**Proteins released by cultured perigonadal fat explants from high-fat-diet-obese mice (rows 1–217 of 4355)**

Male C57BL/6J mice fitted with intragastric catheters received saline infusions and ate a 60%-fat diet freely for months until obese. After a 24-hour fast, perigonadal fat was removed, minced and kept in serum-free medium for 6 hours. The conditioned medium was then filtered to remove cells and analysed. Proteins in such media include true secreted factors, proteins leaking from damaged adipocytes and other cells, and blood plasma proteins carried over with the tissue.

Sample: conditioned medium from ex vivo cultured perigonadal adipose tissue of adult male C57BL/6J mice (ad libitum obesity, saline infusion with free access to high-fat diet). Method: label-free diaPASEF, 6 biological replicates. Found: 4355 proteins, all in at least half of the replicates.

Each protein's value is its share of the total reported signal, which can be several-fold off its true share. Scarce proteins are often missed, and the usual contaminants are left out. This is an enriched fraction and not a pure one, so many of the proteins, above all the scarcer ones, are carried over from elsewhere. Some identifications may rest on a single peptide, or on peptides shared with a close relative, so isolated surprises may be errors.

{"gene_name": "Ca3", "protein_name": "Carbonic anhydrase 3", "amount (ppm)": 28000}
{"gene_name": "Vim", "protein_name": "Vimentin", "amount (ppm)": 18000}
{"gene_name": "Alb", "protein_name": "Albumin", "amount (ppm)": 14000}
{"gene_name": "Hbb-b1", "protein_name": "Hemoglobin subunit beta-1", "amount (ppm)": 14000}
{"gene_name": "Fabp3", "protein_name": "Fatty acid-binding protein, heart", "amount (ppm)": 10000}
{"gene_name": "Tf", "protein_name": "Serotransferrin", "amount (ppm)": 9900}
{"gene_name": "Apoa1", "protein_name": "Apolipoprotein A-I", "amount (ppm)": 9800}
{"gene_name": "Prdx6", "protein_name": "Peroxiredoxin-6", "amount (ppm)": 9100}
{"gene_name": "Hba", "protein_name": "Hemoglobin subunit alpha", "amount (ppm)": 8900}
{"gene_name": "Fabp4", "protein_name": "Fatty acid-binding protein, adipocyte", "amount (ppm)": 8800}
{"gene_name": "Ppia", "protein_name": "Peptidyl-prolyl cis-trans isomerase A", "amount (ppm)": 8300}
{"gene_name": "Ldha", "protein_name": "L-lactate dehydrogenase A chain", "amount (ppm)": 7900}
{"gene_name": "Serpina1a", "protein_name": "Alpha-1-antitrypsin 1-1", "amount (ppm)": 7300}
{"gene_name": "Hpx", "protein_name": "Hemopexin", "amount (ppm)": 7100}
{"gene_name": "Acta2", "protein_name": "Actin, aortic smooth muscle", "amount (ppm)": 6600}
{"gene_name": "Sncg", "protein_name": "Gamma-synuclein", "amount (ppm)": 6400}
{"gene_name": "Mdh1", "protein_name": "Malate dehydrogenase, cytoplasmic", "amount (ppm)": 6000}
{"gene_name": "Aldoa", "protein_name": "Fructose-bisphosphate aldolase A", "amount (ppm)": 5800}
{"gene_name": "Dbi", "protein_name": "Acyl-CoA-binding protein", "amount (ppm)": 5700}
{"gene_name": "Cavin1", "protein_name": "Caveolae-associated protein 1", "amount (ppm)": 5700}
{"gene_name": "Eef1a1", "protein_name": "Elongation factor 1-alpha 1", "amount (ppm)": 5400}
{"gene_name": "Lgals1", "protein_name": "Galectin-1", "amount (ppm)": 5300}
{"gene_name": "Ywhag", "protein_name": "14-3-3 protein gamma", "amount (ppm)": 5200}
{"gene_name": "Lum", "protein_name": "Lumican", "amount (ppm)": 5100}
{"gene_name": "Hp", "protein_name": "Haptoglobin", "amount (ppm)": 5000}
{"gene_name": "Gpd1", "protein_name": "Glycerol-3-phosphate dehydrogenase [NAD(+)], cytoplasmic", "amount (ppm)": 4900}
{"gene_name": "Ehd2", "protein_name": "EH domain-containing protein 2", "amount (ppm)": 4800}
{"gene_name": "Hspe1", "protein_name": "10 kDa heat shock protein, mitochondrial", "amount (ppm)": 4700}
{"gene_name": "Rps27a", "protein_name": "Ubiquitin-ribosomal protein eS31 fusion protein", "amount (ppm)": 4500}
{"gene_name": "Gsn", "protein_name": "Gelsolin", "amount (ppm)": 4400}
{"gene_name": "Serpina1d", "protein_name": "Alpha-1-antitrypsin 1-4", "amount (ppm)": 4300}
{"gene_name": "Pzp", "protein_name": "Pregnancy zone protein", "amount (ppm)": 4000}
{"gene_name": "B2m", "protein_name": "Beta-2-microglobulin", "amount (ppm)": 4000}
{"gene_name": "Calm1/Calm2/Calm3", "protein_name": "Calmodulin-1", "amount (ppm)": 4000}
{"gene_name": "Actg1", "protein_name": "Actin, cytoplasmic 2", "amount (ppm)": 3900}
{"gene_name": "Pgd", "protein_name": "6-phosphogluconate dehydrogenase, decarboxylating", "amount (ppm)": 3800}
{"gene_name": "Cfl1", "protein_name": "Cofilin-1", "amount (ppm)": 3800}
{"gene_name": "Kng1", "protein_name": "Kininogen-1", "amount (ppm)": 3800}
{"gene_name": "Me1", "protein_name": "NADP-dependent malic enzyme", "amount (ppm)": 3700}
{"gene_name": "Cavin2", "protein_name": "Caveolae-associated protein 2", "amount (ppm)": 3700}
{"gene_name": "Tuba1b", "protein_name": "Tubulin alpha-1B chain", "amount (ppm)": 3600}
{"gene_name": "Ywhae", "protein_name": "14-3-3 protein epsilon", "amount (ppm)": 3500}
{"gene_name": "Gstm1", "protein_name": "Glutathione S-transferase Mu 1", "amount (ppm)": 3500}
{"gene_name": "Ogn", "protein_name": "Mimecan", "amount (ppm)": 3500}
{"gene_name": "Mdh2", "protein_name": "Malate dehydrogenase, mitochondrial", "amount (ppm)": 3500}
{"gene_name": "Fasn", "protein_name": "Fatty acid synthase", "amount (ppm)": 3500}
{"gene_name": "Ak2", "protein_name": "Adenylate kinase 2, mitochondrial", "amount (ppm)": 3400}
{"gene_name": "Ttr", "protein_name": "Transthyretin", "amount (ppm)": 3400}
{"gene_name": "Actb", "protein_name": "Actin, cytoplasmic 1", "amount (ppm)": 3400}
{"gene_name": "Hnrnpa2b1", "protein_name": "Heterogeneous nuclear ribonucleoproteins A2/B1", "amount (ppm)": 3300}
{"gene_name": "Prdx5", "protein_name": "Peroxiredoxin-5, mitochondrial", "amount (ppm)": 3300}
{"gene_name": "Ighm", "protein_name": "Immunoglobulin heavy constant mu", "amount (ppm)": 3300}
{"gene_name": "Tkt", "protein_name": "Transketolase", "amount (ppm)": 3300}
{"gene_name": "Mcam", "protein_name": "Cell surface glycoprotein MUC18", "amount (ppm)": 3300}
{"gene_name": "Nid1", "protein_name": "Nidogen-1", "amount (ppm)": 3200}
{"gene_name": "Muc4", "protein_name": "Mucin-4", "amount (ppm)": 3100}
{"gene_name": "Ywhab", "protein_name": "14-3-3 protein beta/alpha", "amount (ppm)": 3000}
{"gene_name": "Pgm1", "protein_name": "Phosphoglucomutase-1", "amount (ppm)": 3000}
{"gene_name": "Ahsg", "protein_name": "Alpha-2-HS-glycoprotein", "amount (ppm)": 3000}
{"gene_name": "Prdx1", "protein_name": "Peroxiredoxin-1", "amount (ppm)": 3000}
{"gene_name": "C3", "protein_name": "Complement C3", "amount (ppm)": 2900}
{"gene_name": "Sod1", "protein_name": "Superoxide dismutase [Cu-Zn]", "amount (ppm)": 2900}
{"gene_name": "Nme2", "protein_name": "Nucleoside diphosphate kinase B", "amount (ppm)": 2800}
{"gene_name": "Ywhaz", "protein_name": "14-3-3 protein zeta/delta", "amount (ppm)": 2800}
{"gene_name": "Plin1", "protein_name": "Perilipin-1", "amount (ppm)": 2800}
{"gene_name": "Pkm", "protein_name": "Pyruvate kinase PKM", "amount (ppm)": 2800}
{"gene_name": "Selenbp1", "protein_name": "Methanethiol oxidase", "amount (ppm)": 2800}
{"gene_name": "Eno1", "protein_name": "Alpha-enolase", "amount (ppm)": 2700}
{"gene_name": "Glul", "protein_name": "Glutamine synthetase", "amount (ppm)": 2700}
{"gene_name": "Cavin3", "protein_name": "Caveolae-associated protein 3", "amount (ppm)": 2700}
{"gene_name": "Ighg2b", "protein_name": "Immunoglobulin heavy constant gamma 2B", "amount (ppm)": 2700}
{"gene_name": "P01864", "protein_name": "Ig gamma-2A chain C region secreted form", "amount (ppm)": 2700}
{"gene_name": "Serpinc1", "protein_name": "Antithrombin-III", "amount (ppm)": 2600}
{"gene_name": "Hsp90ab1", "protein_name": "Heat shock protein HSP 90-beta", "amount (ppm)": 2600}
{"gene_name": "Apoh", "protein_name": "Beta-2-glycoprotein 1", "amount (ppm)": 2600}
{"gene_name": "Pebp1", "protein_name": "Phosphatidylethanolamine-binding protein 1", "amount (ppm)": 2600}
{"gene_name": "Hspa1a", "protein_name": "Heat shock 70 kDa protein 1A", "amount (ppm)": 2500}
{"gene_name": "Gstm7", "protein_name": "Glutathione S-transferase Mu 7", "amount (ppm)": 2500}
{"gene_name": "Serpina3k", "protein_name": "Serine protease inhibitor A3K", "amount (ppm)": 2500}
{"gene_name": "Lamb1", "protein_name": "Laminin subunit beta-1", "amount (ppm)": 2300}
{"gene_name": "Apoe", "protein_name": "Apolipoprotein E", "amount (ppm)": 2300}
{"gene_name": "Ddt", "protein_name": "D-dopachrome decarboxylase", "amount (ppm)": 2300}
{"gene_name": "Cfd", "protein_name": "Complement factor D", "amount (ppm)": 2300}
{"gene_name": "Serpina1b", "protein_name": "Alpha-1-antitrypsin 1-2", "amount (ppm)": 2200}
{"gene_name": "Fabp5", "protein_name": "Fatty acid-binding protein 5", "amount (ppm)": 2200}
{"gene_name": "Hadh", "protein_name": "Hydroxyacyl-coenzyme A dehydrogenase, mitochondrial", "amount (ppm)": 2200}
{"gene_name": "Rdx", "protein_name": "Radixin", "amount (ppm)": 2200}
{"gene_name": "S100a6", "protein_name": "Protein S100-A6", "amount (ppm)": 2200}
{"gene_name": "Ces1d", "protein_name": "Carboxylesterase 1D", "amount (ppm)": 2100}
{"gene_name": "Pfn1", "protein_name": "Profilin-1", "amount (ppm)": 2100}
{"gene_name": "Mug1", "protein_name": "Murinoglobulin-1", "amount (ppm)": 2100}
{"gene_name": "Apoa4", "protein_name": "Apolipoprotein A-IV", "amount (ppm)": 2100}
{"gene_name": "Csad", "protein_name": "Cysteine sulfinic acid decarboxylase", "amount (ppm)": 2100}
{"gene_name": "Arhgef12", "protein_name": "Rho guanine nucleotide exchange factor 12", "amount (ppm)": 2000}
{"gene_name": "Ywhaq", "protein_name": "14-3-3 protein theta", "amount (ppm)": 2000}
{"gene_name": "Ftl1", "protein_name": "Ferritin light chain 1", "amount (ppm)": 2000}
{"gene_name": "Hspa8", "protein_name": "Heat shock cognate 71 kDa protein", "amount (ppm)": 2000}
{"gene_name": "H4c1", "protein_name": "Histone H4", "amount (ppm)": 2000}
{"gene_name": "Sh3bgrl", "protein_name": "Adapter Sh3bgrl", "amount (ppm)": 1900}
{"gene_name": "Ppa1", "protein_name": "Inorganic pyrophosphatase", "amount (ppm)": 1900}
{"gene_name": "Psap", "protein_name": "Prosaposin", "amount (ppm)": 1900}
{"gene_name": "Pgk1", "protein_name": "Phosphoglycerate kinase 1", "amount (ppm)": 1900}
{"gene_name": "Psme1", "protein_name": "Proteasome activator complex subunit 1", "amount (ppm)": 1900}
{"gene_name": "S100a10", "protein_name": "Protein S100-A10", "amount (ppm)": 1900}
{"gene_name": "Fah", "protein_name": "Fumarylacetoacetase", "amount (ppm)": 1900}
{"gene_name": "Sptan1", "protein_name": "Spectrin alpha chain, non-erythrocytic 1", "amount (ppm)": 1900}
{"gene_name": "Sptbn1", "protein_name": "Spectrin beta chain, non-erythrocytic 1", "amount (ppm)": 1900}
{"gene_name": "Txn", "protein_name": "Thioredoxin", "amount (ppm)": 1800}
{"gene_name": "Ckb", "protein_name": "Creatine kinase B-type", "amount (ppm)": 1800}
{"gene_name": "Gc", "protein_name": "Vitamin D-binding protein", "amount (ppm)": 1700}
{"gene_name": "Gpx3", "protein_name": "Glutathione peroxidase 3", "amount (ppm)": 1700}
{"gene_name": "Lamc1", "protein_name": "Laminin subunit gamma-1", "amount (ppm)": 1700}
{"gene_name": "Gstm3", "protein_name": "Glutathione S-transferase Mu 3", "amount (ppm)": 1700}
{"gene_name": "Tpi1", "protein_name": "Triosephosphate isomerase", "amount (ppm)": 1600}
{"gene_name": "Vcp", "protein_name": "Transitional endoplasmic reticulum ATPase", "amount (ppm)": 1600}
{"gene_name": "Adipoq", "protein_name": "Adiponectin", "amount (ppm)": 1600}
{"gene_name": "Igkc", "protein_name": "Immunoglobulin kappa constant", "amount (ppm)": 1600}
{"gene_name": "Q91V76", "protein_name": "Ester hydrolase C11orf54 homolog", "amount (ppm)": 1600}
{"gene_name": "Serpina3n", "protein_name": "Serine protease inhibitor A3N", "amount (ppm)": 1600}
{"gene_name": "Cmpk1", "protein_name": "UMP-CMP kinase", "amount (ppm)": 1600}
{"gene_name": "Adh1", "protein_name": "Alcohol dehydrogenase 1", "amount (ppm)": 1600}
{"gene_name": "Psma4", "protein_name": "Proteasome subunit alpha type-4", "amount (ppm)": 1600}
{"gene_name": "Taldo1", "protein_name": "Transaldolase", "amount (ppm)": 1600}
{"gene_name": "Rps28", "protein_name": "Small ribosomal subunit protein eS28", "amount (ppm)": 1600}
{"gene_name": "Gdi2", "protein_name": "Rab GDP dissociation inhibitor beta", "amount (ppm)": 1600}
{"gene_name": "Pgam1", "protein_name": "Phosphoglycerate mutase 1", "amount (ppm)": 1600}
{"gene_name": "Itih4", "protein_name": "Inter alpha-trypsin inhibitor, heavy chain 4", "amount (ppm)": 1600}
{"gene_name": "P01647", "protein_name": "Ig kappa chain V-V region HP 124E1", "amount (ppm)": 1500}
{"gene_name": "Scp2", "protein_name": "Sterol carrier protein 2", "amount (ppm)": 1500}
{"gene_name": "Cycs", "protein_name": "Cytochrome c, somatic", "amount (ppm)": 1500}
{"gene_name": "Acta1", "protein_name": "Actin, alpha skeletal muscle", "amount (ppm)": 1500}
{"gene_name": "Hprt1", "protein_name": "Hypoxanthine-guanine phosphoribosyltransferase", "amount (ppm)": 1500}
{"gene_name": "Sod3", "protein_name": "Extracellular superoxide dismutase [Cu-Zn]", "amount (ppm)": 1500}
{"gene_name": "Arg1", "protein_name": "Arginase-1", "amount (ppm)": 1400}
{"gene_name": "Akr1b1", "protein_name": "Aldo-keto reductase family 1 member B1", "amount (ppm)": 1400}
{"gene_name": "Cxcl1", "protein_name": "Growth-regulated alpha protein", "amount (ppm)": 1400}
{"gene_name": "Plin4", "protein_name": "Perilipin-4", "amount (ppm)": 1400}
{"gene_name": "Ces1c", "protein_name": "Carboxylesterase 1C", "amount (ppm)": 1400}
{"gene_name": "Eno2", "protein_name": "Gamma-enolase", "amount (ppm)": 1400}
{"gene_name": "Tpm4", "protein_name": "Tropomyosin alpha-4 chain", "amount (ppm)": 1400}
{"gene_name": "Hrg", "protein_name": "Histidine-rich glycoprotein", "amount (ppm)": 1400}
{"gene_name": "Gda", "protein_name": "Guanine deaminase", "amount (ppm)": 1400}
{"gene_name": "Gstm2", "protein_name": "Glutathione S-transferase Mu 2", "amount (ppm)": 1400}
{"gene_name": "Actn1", "protein_name": "Alpha-actinin-1", "amount (ppm)": 1300}
{"gene_name": "H2bc7/H2bc14/H2bc3/…", "protein_name": "Histone H2B type 1-F/J/L", "amount (ppm)": 1300}
{"gene_name": "Serpina1e", "protein_name": "Alpha-1-antitrypsin 1-5", "amount (ppm)": 1300}
{"gene_name": "Thrap3", "protein_name": "Thyroid hormone receptor-associated protein 3", "amount (ppm)": 1300}
{"gene_name": "Vcl", "protein_name": "Vinculin", "amount (ppm)": 1300}
{"gene_name": "Abhd14b", "protein_name": "Putative protein-lysine deacylase ABHD14B", "amount (ppm)": 1300}
{"gene_name": "Cs", "protein_name": "Citrate synthase, mitochondrial", "amount (ppm)": 1300}
{"gene_name": "Msn", "protein_name": "Moesin", "amount (ppm)": 1300}
{"gene_name": "Cfh", "protein_name": "Complement factor H", "amount (ppm)": 1300}
{"gene_name": "Lmna", "protein_name": "Prelamin-A/C", "amount (ppm)": 1300}
{"gene_name": "Ube2v1", "protein_name": "Ubiquitin-conjugating enzyme E2 variant 1", "amount (ppm)": 1300}
{"gene_name": "Phgdh", "protein_name": "D-3-phosphoglycerate dehydrogenase", "amount (ppm)": 1300}
{"gene_name": "Ldhb", "protein_name": "L-lactate dehydrogenase B chain", "amount (ppm)": 1200}
{"gene_name": "Gpx5", "protein_name": "Epididymal secretory glutathione peroxidase", "amount (ppm)": 1200}
{"gene_name": "Ca2", "protein_name": "Carbonic anhydrase 2", "amount (ppm)": 1200}
{"gene_name": "Fam234a", "protein_name": "Protein FAM234A", "amount (ppm)": 1200}
{"gene_name": "Wdr1", "protein_name": "WD repeat-containing protein 1", "amount (ppm)": 1200}
{"gene_name": "Serpinb6", "protein_name": "Serpin B6", "amount (ppm)": 1200}
{"gene_name": "H2ac4/H2ac6/H2ac7/…", "protein_name": "Histone H2A type 1-B", "amount (ppm)": 1200}
{"gene_name": "Acat2", "protein_name": "Acetyl-CoA acetyltransferase, cytosolic", "amount (ppm)": 1200}
{"gene_name": "Arpc4", "protein_name": "Actin-related protein 2/3 complex subunit 4", "amount (ppm)": 1200}
{"gene_name": "Lama4", "protein_name": "Laminin subunit alpha-4", "amount (ppm)": 1200}
{"gene_name": "Gpi", "protein_name": "Glucose-6-phosphate isomerase", "amount (ppm)": 1100}
{"gene_name": "Psma7", "protein_name": "Proteasome subunit alpha type-7", "amount (ppm)": 1100}
{"gene_name": "Pdxk", "protein_name": "Pyridoxal kinase", "amount (ppm)": 1100}
{"gene_name": "Mgll", "protein_name": "Monoglyceride lipase", "amount (ppm)": 1100}
{"gene_name": "Gsto1", "protein_name": "Glutathione S-transferase omega-1", "amount (ppm)": 1100}
{"gene_name": "Lcp1", "protein_name": "Plastin-2", "amount (ppm)": 1100}
{"gene_name": "Idh1", "protein_name": "Isocitrate dehydrogenase [NADP] cytoplasmic", "amount (ppm)": 1100}
{"gene_name": "Dhdh", "protein_name": "Trans-1,2-dihydrobenzene-1,2-diol dehydrogenase", "amount (ppm)": 1100}
{"gene_name": "Cyb5a", "protein_name": "Cytochrome b5", "amount (ppm)": 1100}
{"gene_name": "Fetub", "protein_name": "Fetuin-B", "amount (ppm)": 1100}
{"gene_name": "Cfi", "protein_name": "Complement factor I", "amount (ppm)": 1100}
{"gene_name": "Gpx1", "protein_name": "Glutathione peroxidase 1", "amount (ppm)": 1100}
{"gene_name": "Echdc1", "protein_name": "Ethylmalonyl-CoA decarboxylase", "amount (ppm)": 1100}
{"gene_name": "Anp32a", "protein_name": "Acidic leucine-rich nuclear phosphoprotein 32 family member A", "amount (ppm)": 1100}
{"gene_name": "Gnb2", "protein_name": "Guanine nucleotide-binding protein G(I)/G(S)/G(T) subunit beta-2", "amount (ppm)": 1100}
{"gene_name": "Fth1", "protein_name": "Ferritin heavy chain", "amount (ppm)": 1100}
{"gene_name": "Ube2n", "protein_name": "Ubiquitin-conjugating enzyme E2 N", "amount (ppm)": 1100}
{"gene_name": "Tpm3", "protein_name": "Tropomyosin alpha-3 chain", "amount (ppm)": 1100}
{"gene_name": "Serpina3m", "protein_name": "Serine protease inhibitor A3M", "amount (ppm)": 1100}
{"gene_name": "Eef2", "protein_name": "Elongation factor 2", "amount (ppm)": 1100}
{"gene_name": "Glo1", "protein_name": "Lactoylglutathione lyase", "amount (ppm)": 1100}
{"gene_name": "Ephx2", "protein_name": "Bifunctional epoxide hydrolase 2", "amount (ppm)": 1000}
{"gene_name": "Prdx3", "protein_name": "Thioredoxin-dependent peroxide reductase, mitochondrial", "amount (ppm)": 1000}
{"gene_name": "F2", "protein_name": "Prothrombin", "amount (ppm)": 1000}
{"gene_name": "P01746", "protein_name": "Ig heavy chain V region 93G7", "amount (ppm)": 1000}
{"gene_name": "Ptpn21", "protein_name": "Tyrosine-protein phosphatase non-receptor type 21", "amount (ppm)": 1000}
{"gene_name": "P01631", "protein_name": "Ig kappa chain V-II region 26-10", "amount (ppm)": 1000}
{"gene_name": "Arhgdia", "protein_name": "Rho GDP-dissociation inhibitor 1", "amount (ppm)": 990}
{"gene_name": "Akr1a1", "protein_name": "Aldo-keto reductase family 1 member A1", "amount (ppm)": 990}
{"gene_name": "Ahcy", "protein_name": "Adenosylhomocysteinase", "amount (ppm)": 990}
{"gene_name": "Isoc1", "protein_name": "Isochorismatase domain-containing protein 1", "amount (ppm)": 990}
{"gene_name": "Aco1", "protein_name": "Cytoplasmic aconitate hydratase", "amount (ppm)": 990}
{"gene_name": "Gstm5", "protein_name": "Glutathione S-transferase Mu 5", "amount (ppm)": 980}
{"gene_name": "Apool", "protein_name": "MICOS complex subunit Mic27", "amount (ppm)": 970}
{"gene_name": "Rps12", "protein_name": "Small ribosomal subunit protein eS12", "amount (ppm)": 970}
{"gene_name": "Dstn", "protein_name": "Destrin", "amount (ppm)": 960}
{"gene_name": "Psma6", "protein_name": "Proteasome subunit alpha type-6", "amount (ppm)": 950}
{"gene_name": "Epb41l2", "protein_name": "Band 4.1-like protein 2", "amount (ppm)": 950}
{"gene_name": "Reep5", "protein_name": "Receptor expression-enhancing protein 5", "amount (ppm)": 940}
{"gene_name": "Txndc17", "protein_name": "Thioredoxin domain-containing protein 17", "amount (ppm)": 940}
{"gene_name": "Hsp90b1", "protein_name": "Endoplasmin", "amount (ppm)": 930}
{"gene_name": "Aldh1l1", "protein_name": "Cytosolic 10-formyltetrahydrofolate dehydrogenase", "amount (ppm)": 930}
{"gene_name": "Rps21", "protein_name": "Small ribosomal subunit protein eS21", "amount (ppm)": 920}
{"gene_name": "Aldoc", "protein_name": "Fructose-bisphosphate aldolase C", "amount (ppm)": 920}
{"gene_name": "Clic4", "protein_name": "Chloride intracellular channel protein 4", "amount (ppm)": 910}
{"gene_name": "Ubl7", "protein_name": "Ubiquitin-like protein 7", "amount (ppm)": 900}
{"gene_name": "Agpat3", "protein_name": "1-acyl-sn-glycerol-3-phosphate acyltransferase gamma", "amount (ppm)": 900}
{"gene_name": "Cxcl2", "protein_name": "C-X-C motif chemokine 2", "amount (ppm)": 890}
{"gene_name": "Cav1", "protein_name": "Caveolin-1", "amount (ppm)": 890}
{"gene_name": "Atp5f1a", "protein_name": "ATP synthase F(1) complex subunit alpha, mitochondrial", "amount (ppm)": 880}
{"gene_name": "Xdh", "protein_name": "Xanthine dehydrogenase/oxidase", "amount (ppm)": 880}
{"gene_name": "Gpt", "protein_name": "Alanine aminotransferase 1", "amount (ppm)": 880}

Abundant adipocyte cytosolic proteins such as carbonic anhydrase 3, the fatty acid-binding proteins Fabp4 and Fabp3, and glycerol-3-phosphate dehydrogenase rank near the top, as do the caveolae proteins Cavin1 and Cavin2, which are abundant at the adipocyte plasma membrane. Plasma proteins (albumin, transferrin, apolipoprotein A-I, hemopexin) and hemoglobin are also prominent, reflecting blood that remains in the minced tissue rather than secretion by fat cells. Values are each protein's share of the total protein signal in the medium, not absolute amounts.